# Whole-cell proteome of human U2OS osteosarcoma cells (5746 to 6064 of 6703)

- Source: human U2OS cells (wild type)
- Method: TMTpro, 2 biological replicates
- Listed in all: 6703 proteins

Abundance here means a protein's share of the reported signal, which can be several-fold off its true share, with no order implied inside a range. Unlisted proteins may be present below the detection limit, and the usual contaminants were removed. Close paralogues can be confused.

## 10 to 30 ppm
{"symbol": "ABT1", "protein_id": "Q9ULW3"}
{"symbol": "ACOT8", "protein_id": "O14734"}
{"symbol": "AGAP1", "protein_id": "Q9UPQ3"}
{"symbol": "AGPAT1", "protein_id": "Q99943"}
{"symbol": "AGPAT5", "protein_id": "Q9NUQ2"}
{"symbol": "AKTIP", "protein_id": "Q9H8T0"}
{"symbol": "ALG3", "protein_id": "Q92685"}
{"symbol": "ALKBH1", "protein_id": "Q13686"}
{"symbol": "ANKRD18B", "protein_id": "A2A2Z9"}
{"symbol": "ANTKMT", "protein_id": "Q9BQD7"}
{"symbol": "ANTXR1", "protein_id": "Q9H6X2"}
{"symbol": "ARRDC1", "protein_id": "Q8N5I2"}
{"symbol": "ASB6", "protein_id": "Q9NWX5"}
{"symbol": "ATAD3B", "protein_id": "Q5T9A4"}
{"symbol": "ATG2B", "protein_id": "Q96BY7"}
{"symbol": "BAZ2B", "protein_id": "Q9UIF8"}
{"symbol": "BCL7B", "protein_id": "Q9BQE9"}
{"symbol": "BIN3", "protein_id": "Q9NQY0"}
{"symbol": "BOD1", "protein_id": "Q96IK1"}
{"symbol": "CA8", "protein_id": "P35219"}
{"symbol": "CACNA2D2", "protein_id": "Q9NY47"}
{"symbol": "CAPN15", "protein_id": "O75808"}
{"symbol": "CASP9", "protein_id": "P55211"}
{"symbol": "CBX4", "protein_id": "O00257"}
{"symbol": "CCDC97", "protein_id": "Q96F63"}
{"symbol": "CDA", "protein_id": "P32320"}
{"symbol": "CHPF2", "protein_id": "Q9P2E5"}
{"symbol": "CIAO3", "protein_id": "Q9H6Q4"}
{"symbol": "CLN5", "protein_id": "O75503"}
{"symbol": "CPE", "protein_id": "P16870"}
{"symbol": "CROT", "protein_id": "Q9UKG9"}
{"symbol": "CSNK1D", "protein_id": "P48730"}
{"symbol": "CTBS", "protein_id": "Q01459"}
{"symbol": "DGKQ", "protein_id": "P52824"}
{"symbol": "DPCD", "protein_id": "Q9BVM2"}
{"symbol": "DPH1", "protein_id": "Q9BZG8"}
{"symbol": "DXO", "protein_id": "O77932"}
{"symbol": "EEIG2", "protein_id": "Q5T8I3"}
{"symbol": "EGFR", "protein_id": "P00533"}
{"symbol": "ELF1", "protein_id": "P32519"}
{"symbol": "ENDOG", "protein_id": "Q14249"}
{"symbol": "EPN2", "protein_id": "O95208"}
{"symbol": "FAM241A", "protein_id": "Q8N8J7"}
{"symbol": "FBXL3", "protein_id": "Q9UKT7"}
{"symbol": "FCF1", "protein_id": "Q9Y324"}
{"symbol": "FCHSD2", "protein_id": "O94868"}
{"symbol": "FCSK", "protein_id": "Q8N0W3"}
{"symbol": "FN3K", "protein_id": "Q9H479"}
{"symbol": "FOXM1", "protein_id": "Q08050"}
{"symbol": "FPGS", "protein_id": "Q05932"}
{"symbol": "FRAS1", "protein_id": "Q86XX4"}
{"symbol": "GABARAP", "protein_id": "O95166"}
{"symbol": "GOLPH3L", "protein_id": "Q9H4A5"}
{"symbol": "GPATCH11", "protein_id": "Q8N954"}
{"symbol": "GTPBP2", "protein_id": "Q9BX10"}
{"symbol": "GTSE1", "protein_id": "Q9NYZ3"}
{"symbol": "HAUS8", "protein_id": "Q9BT25"}
{"symbol": "HLA-B", "protein_id": "P01889"}
{"symbol": "HPS1", "protein_id": "Q92902"}
{"symbol": "HSD17B8", "protein_id": "Q92506"}
{"symbol": "HSPG2", "protein_id": "P98160"}
{"symbol": "INIP", "protein_id": "Q9NRY2"}
{"symbol": "IQSEC1", "protein_id": "Q6DN90"}
{"symbol": "ISCA1", "protein_id": "Q9BUE6"}
{"symbol": "KAT5", "protein_id": "Q92993"}
{"symbol": "KDM3A", "protein_id": "Q9Y4C1"}
{"symbol": "KLHL20", "protein_id": "Q9Y2M5"}
{"symbol": "LEO1", "protein_id": "Q8WVC0"}
{"symbol": "LLPH", "protein_id": "Q9BRT6"}
{"symbol": "LRRC41", "protein_id": "Q15345"}
{"symbol": "LSM5", "protein_id": "Q9Y4Y9"}
{"symbol": "LSR", "protein_id": "Q86X29"}
{"symbol": "LYSMD2", "protein_id": "Q8IV50"}
{"symbol": "MAN2A2", "protein_id": "P49641"}
{"symbol": "MAU2", "protein_id": "Q9Y6X3"}
{"symbol": "MCC", "protein_id": "P23508"}
{"symbol": "MCM8", "protein_id": "Q9UJA3"}
{"symbol": "MDK", "protein_id": "P21741"}
{"symbol": "MIEF1", "protein_id": "Q9NQG6"}
{"symbol": "MMP15", "protein_id": "P51511"}
{"symbol": "MRPL42", "protein_id": "Q9Y6G3"}
{"symbol": "MRS2", "protein_id": "Q9HD23"}
{"symbol": "MTERF1", "protein_id": "Q99551"}
{"symbol": "MTFMT", "protein_id": "Q96DP5"}
{"symbol": "MTSS2", "protein_id": "Q765P7"}
{"symbol": "NCOA6", "protein_id": "Q14686"}
{"symbol": "NDUFB4", "protein_id": "O95168"}
{"symbol": "NDUFC2", "protein_id": "O95298"}
{"symbol": "NEMP1", "protein_id": "O14524"}
{"symbol": "NOTCH3", "protein_id": "Q9UM47"}
{"symbol": "NPC1", "protein_id": "O15118"}
{"symbol": "NSMAF", "protein_id": "Q92636"}
{"symbol": "NUMBL", "protein_id": "Q9Y6R0"}
{"symbol": "PAFAH2", "protein_id": "Q99487"}
{"symbol": "PAXX", "protein_id": "Q9BUH6"}
{"symbol": "PDZD8", "protein_id": "Q8NEN9"}
{"symbol": "PEX2", "protein_id": "P28328"}
{"symbol": "PFKFB4", "protein_id": "Q16877"}
{"symbol": "PIP4K2A", "protein_id": "P48426"}
{"symbol": "PLEK2", "protein_id": "Q9NYT0"}
{"symbol": "PLEKHA1", "protein_id": "Q9HB21"}
{"symbol": "PLP2", "protein_id": "Q04941"}
{"symbol": "POMT2", "protein_id": "Q9UKY4"}
{"symbol": "PPFIA3", "protein_id": "O75145"}
{"symbol": "PPHLN1", "protein_id": "Q8NEY8"}
{"symbol": "PSEN1", "protein_id": "P49768"}
{"symbol": "PSTPIP2", "protein_id": "Q9H939"}
{"symbol": "PTP4A1", "protein_id": "Q93096"}
{"symbol": "PYROXD1", "protein_id": "Q8WU10"}
{"symbol": "R3HCC1L", "protein_id": "Q7Z5L2"}
{"symbol": "R3HDM1", "protein_id": "Q15032"}
{"symbol": "RAB11A", "protein_id": "P62491"}
{"symbol": "RAB20", "protein_id": "Q9NX57"}
{"symbol": "RBCK1", "protein_id": "Q9BYM8"}
{"symbol": "RCCD1", "protein_id": "A6NED2"}
{"symbol": "RFX3", "protein_id": "P48380"}
{"symbol": "RIOK1", "protein_id": "Q9BRS2"}
{"symbol": "RPP14", "protein_id": "O95059"}
{"symbol": "SCOC", "protein_id": "Q9UIL1"}
{"symbol": "SDE2", "protein_id": "Q6IQ49"}
{"symbol": "SENP2", "protein_id": "Q9HC62"}
{"symbol": "SGK3", "protein_id": "Q96BR1"}
{"symbol": "SIX4", "protein_id": "Q9UIU6"}
{"symbol": "SLC35A3", "protein_id": "Q9Y2D2"}
{"symbol": "SLC7A1", "protein_id": "P30825"}
{"symbol": "SNX16", "protein_id": "P57768"}
{"symbol": "SNX19", "protein_id": "Q92543"}
{"symbol": "SORL1", "protein_id": "Q92673"}
{"symbol": "SPPL2A", "protein_id": "Q8TCT8"}
{"symbol": "STAMBPL1", "protein_id": "Q96FJ0"}
{"symbol": "STX10", "protein_id": "O60499"}
{"symbol": "STYX", "protein_id": "Q8WUJ0"}
{"symbol": "SYNGR3", "protein_id": "O43761"}
{"symbol": "TADA1", "protein_id": "Q96BN2"}
{"symbol": "TCHP", "protein_id": "Q9BT92"}
{"symbol": "TMEM106B", "protein_id": "Q9NUM4"}
{"symbol": "TMEM115", "protein_id": "Q12893"}
{"symbol": "TMEM168", "protein_id": "Q9H0V1"}
{"symbol": "TPRA1", "protein_id": "Q86W33"}
{"symbol": "TTC14", "protein_id": "Q96N46"}
{"symbol": "TTC17", "protein_id": "Q96AE7"}
{"symbol": "TXNRD3", "protein_id": "Q86VQ6"}
{"symbol": "TYSND1", "protein_id": "Q2T9J0"}
{"symbol": "UBE2B", "protein_id": "P63146"}
{"symbol": "UPF3B", "protein_id": "Q9BZI7"}
{"symbol": "UQCRQ", "protein_id": "O14949"}
{"symbol": "USP25", "protein_id": "Q9UHP3"}
{"symbol": "USP33", "protein_id": "Q8TEY7"}
{"symbol": "USP4", "protein_id": "Q13107"}
{"symbol": "WDR81", "protein_id": "Q562E7"}
{"symbol": "XIAP", "protein_id": "P98170"}
{"symbol": "YBX2", "protein_id": "Q9Y2T7"}
{"symbol": "ZFYVE21", "protein_id": "Q9BQ24"}
{"symbol": "ZNF579", "protein_id": "Q8NAF0"}

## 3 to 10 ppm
{"symbol": "ABRAXAS1", "protein_id": "Q6UWZ7"}
{"symbol": "ADCK5", "protein_id": "Q3MIX3"}
{"symbol": "AMFR", "protein_id": "Q9UKV5"}
{"symbol": "ANTXR2", "protein_id": "P58335"}
{"symbol": "AP5B1", "protein_id": "Q2VPB7"}
{"symbol": "AP5Z1", "protein_id": "O43299"}
{"symbol": "ASF1B", "protein_id": "Q9NVP2"}
{"symbol": "AURKB", "protein_id": "Q96GD4"}
{"symbol": "BOK", "protein_id": "Q9UMX3"}
{"symbol": "BTBD9", "protein_id": "Q96Q07"}
{"symbol": "C1orf174", "protein_id": "Q8IYL3"}
{"symbol": "C1orf52", "protein_id": "Q8N6N3"}
{"symbol": "C2orf76", "protein_id": "Q3KRA6"}
{"symbol": "C5orf24", "protein_id": "Q7Z6I8"}
{"symbol": "CD276", "protein_id": "Q5ZPR3"}
{"symbol": "CDS2", "protein_id": "O95674"}
{"symbol": "CEP44", "protein_id": "Q9C0F1"}
{"symbol": "CIBAR1", "protein_id": "A1XBS5"}
{"symbol": "CISD1", "protein_id": "Q9NZ45"}
{"symbol": "CLGN", "protein_id": "O14967"}
{"symbol": "CNNM2", "protein_id": "Q9H8M5"}
{"symbol": "CORO2A", "protein_id": "Q92828"}
{"symbol": "CSNK1E", "protein_id": "P49674"}
{"symbol": "CXXC1", "protein_id": "Q9P0U4"}
{"symbol": "DCBLD2", "protein_id": "Q96PD2"}
{"symbol": "DNA2", "protein_id": "P51530"}
{"symbol": "DROSHA", "protein_id": "Q9NRR4"}
{"symbol": "EEPD1", "protein_id": "Q7L9B9"}
{"symbol": "EMP2", "protein_id": "P54851"}
{"symbol": "ETNK1", "protein_id": "Q9HBU6"}
{"symbol": "FAM177A1", "protein_id": "Q8N128"}
{"symbol": "FAM241B", "protein_id": "Q96D05"}
{"symbol": "FHIP1B", "protein_id": "Q8N612"}
{"symbol": "FHIP2B", "protein_id": "Q86V87"}
{"symbol": "FKBP14", "protein_id": "Q9NWM8"}
{"symbol": "FMC1", "protein_id": "Q96HJ9"}
{"symbol": "FNIP1", "protein_id": "Q8TF40"}
{"symbol": "FOSL1", "protein_id": "P15407"}
{"symbol": "FOXO3", "protein_id": "O43524"}
{"symbol": "GALNT10", "protein_id": "Q86SR1"}
{"symbol": "GCC1", "protein_id": "Q96CN9"}
{"symbol": "GEMIN7", "protein_id": "Q9H840"}
{"symbol": "GEMIN8", "protein_id": "Q9NWZ8"}
{"symbol": "GK", "protein_id": "P32189"}
{"symbol": "GMEB2", "protein_id": "Q9UKD1"}
{"symbol": "GNAI1", "protein_id": "P63096"}
{"symbol": "GOLT1B", "protein_id": "Q9Y3E0"}
{"symbol": "GPN3", "protein_id": "Q9UHW5"}
{"symbol": "GRB7", "protein_id": "Q14451"}
{"symbol": "GRK3", "protein_id": "P35626"}
{"symbol": "GRM1", "protein_id": "Q13255"}
{"symbol": "GSE1", "protein_id": "Q14687"}
{"symbol": "GSKIP", "protein_id": "Q9P0R6"}
{"symbol": "GTF3C6", "protein_id": "Q969F1"}
{"symbol": "H3-7", "protein_id": "Q5TEC6"}
{"symbol": "HLA-E", "protein_id": "P13747"}
{"symbol": "HPS5", "protein_id": "Q9UPZ3"}
{"symbol": "HSPA6", "protein_id": "P17066"}
{"symbol": "IDNK", "protein_id": "Q5T6J7"}
{"symbol": "IFRD1", "protein_id": "O00458"}
{"symbol": "IFT57", "protein_id": "Q9NWB7"}
{"symbol": "IMPA2", "protein_id": "O14732"}
{"symbol": "ING3", "protein_id": "Q9NXR8"}
{"symbol": "INPP5B", "protein_id": "P32019"}
{"symbol": "JADE3", "protein_id": "Q92613"}
{"symbol": "JMY", "protein_id": "Q8N9B5"}
{"symbol": "KCTD17", "protein_id": "Q8N5Z5"}
{"symbol": "KCTD9", "protein_id": "Q7L273"}
{"symbol": "KDM2B", "protein_id": "Q8NHM5"}
{"symbol": "KIF7", "protein_id": "Q2M1P5"}
{"symbol": "KSR1", "protein_id": "Q8IVT5"}
{"symbol": "L3MBTL2", "protein_id": "Q969R5"}
{"symbol": "LETMD1", "protein_id": "Q6P1Q0"}
{"symbol": "LIN7A", "protein_id": "O14910"}
{"symbol": "LPCAT2", "protein_id": "Q7L5N7"}
{"symbol": "MARK3", "protein_id": "P27448"}
{"symbol": "METTL25", "protein_id": "Q8N6Q8"}
{"symbol": "METTL9", "protein_id": "Q9H1A3"}
{"symbol": "MEX3D", "protein_id": "Q86XN8"}
{"symbol": "MID1IP1", "protein_id": "Q9NPA3"}
{"symbol": "MMADHC", "protein_id": "Q9H3L0"}
{"symbol": "MPZL1", "protein_id": "O95297"}
{"symbol": "MRPL18", "protein_id": "Q9H0U6"}
{"symbol": "MRPL54", "protein_id": "Q6P161"}
{"symbol": "MRPS24", "protein_id": "Q96EL2"}
{"symbol": "MSL3", "protein_id": "Q8N5Y2"}
{"symbol": "MT-ND5", "protein_id": "P03915"}
{"symbol": "MTARC1", "protein_id": "Q5VT66"}
{"symbol": "MTF2", "protein_id": "Q9Y483"}
{"symbol": "MYD88", "protein_id": "Q99836"}
{"symbol": "MYL6B", "protein_id": "P14649"}
{"symbol": "NAB1", "protein_id": "Q13506"}
{"symbol": "NDUFA8", "protein_id": "P51970"}
{"symbol": "NDUFC1", "protein_id": "O43677"}
{"symbol": "NECTIN3", "protein_id": "Q9NQS3"}
{"symbol": "NQO2", "protein_id": "P16083"}
{"symbol": "NSUN6", "protein_id": "Q8TEA1"}
{"symbol": "ORC6", "protein_id": "Q9Y5N6"}
{"symbol": "OSBPL5", "protein_id": "Q9H0X9"}
{"symbol": "OXLD1", "protein_id": "Q5BKU9"}
{"symbol": "PAIP2B", "protein_id": "Q9ULR5"}
{"symbol": "PANK2", "protein_id": "Q9BZ23"}
{"symbol": "PHF2", "protein_id": "O75151"}
{"symbol": "PLD1", "protein_id": "Q13393"}
{"symbol": "POC1A", "protein_id": "Q8NBT0"}
{"symbol": "PRDM2", "protein_id": "Q13029"}
{"symbol": "PSD3", "protein_id": "Q9NYI0"}
{"symbol": "PSMC3IP", "protein_id": "Q9P2W1"}
{"symbol": "PTDSS2", "protein_id": "Q9BVG9"}
{"symbol": "RAP1A", "protein_id": "P62834"}
{"symbol": "RBM4", "protein_id": "Q9BWF3"}
{"symbol": "RCOR2", "protein_id": "Q8IZ40"}
{"symbol": "RFX5", "protein_id": "P48382"}
{"symbol": "RFXANK", "protein_id": "O14593"}
{"symbol": "RNF41", "protein_id": "Q9H4P4"}
{"symbol": "RTL8B", "protein_id": "Q17RB0"}
{"symbol": "RTN4RL2", "protein_id": "Q86UN3"}
{"symbol": "RTTN", "protein_id": "Q86VV8"}
{"symbol": "RXYLT1", "protein_id": "Q9Y2B1"}
{"symbol": "RYBP", "protein_id": "Q8N488"}
{"symbol": "SAC3D1", "protein_id": "A6NKF1"}
{"symbol": "SCO2", "protein_id": "O43819"}
{"symbol": "SELENOF", "protein_id": "O60613"}
{"symbol": "SGSM3", "protein_id": "Q96HU1"}
{"symbol": "SH3RF1", "protein_id": "Q7Z6J0"}
{"symbol": "SIGMAR1", "protein_id": "Q99720"}
{"symbol": "SIL1", "protein_id": "Q9H173"}
{"symbol": "SINHCAF", "protein_id": "Q9NP50"}
{"symbol": "SIRT6", "protein_id": "Q8N6T7"}
{"symbol": "SLC39A11", "protein_id": "Q8N1S5"}
{"symbol": "SLC9A6", "protein_id": "Q92581"}
{"symbol": "SMAP1", "protein_id": "Q8IYB5"}
{"symbol": "SMYD4", "protein_id": "Q8IYR2"}
{"symbol": "SOCS6", "protein_id": "O14544"}
{"symbol": "SPART", "protein_id": "Q8N0X7"}
{"symbol": "STX17", "protein_id": "P56962"}
{"symbol": "SYTL4", "protein_id": "Q96C24"}
{"symbol": "TAF9", "protein_id": "Q16594"}
{"symbol": "TANGO2", "protein_id": "Q6ICL3"}
{"symbol": "TCEAL3", "protein_id": "Q969E4"}
{"symbol": "TDRD3", "protein_id": "Q9H7E2"}
{"symbol": "TFAP4", "protein_id": "Q01664"}
{"symbol": "TK2", "protein_id": "O00142"}
{"symbol": "TMCO6", "protein_id": "Q96DC7"}
{"symbol": "TMEM132A", "protein_id": "Q24JP5"}
{"symbol": "TMOD2", "protein_id": "Q9NZR1"}
{"symbol": "TMT1B", "protein_id": "Q6UX53"}
{"symbol": "TNRC18", "protein_id": "O15417"}
{"symbol": "TOMM20", "protein_id": "Q15388"}
{"symbol": "TRANK1", "protein_id": "O15050"}
{"symbol": "TRIM65", "protein_id": "Q6PJ69"}
{"symbol": "TRMT12", "protein_id": "Q53H54"}
{"symbol": "TSEN2", "protein_id": "Q8NCE0"}
{"symbol": "TUFT1", "protein_id": "Q9NNX1"}
{"symbol": "TWNK", "protein_id": "Q96RR1"}
{"symbol": "ULK1", "protein_id": "O75385"}
{"symbol": "UMAD1", "protein_id": "C9J7I0"}
{"symbol": "WDR13", "protein_id": "Q9H1Z4"}
{"symbol": "WDR20", "protein_id": "Q8TBZ3"}
{"symbol": "ZMAT2", "protein_id": "Q96NC0"}
{"symbol": "ZNF146", "protein_id": "Q15072"}
{"symbol": "ZNF292", "protein_id": "O60281"}
{"symbol": "ZNF428", "protein_id": "Q96B54"}
{"symbol": "ZNF787", "protein_id": "Q6DD87"}
{"symbol": "ZNRF1", "protein_id": "Q8ND25"}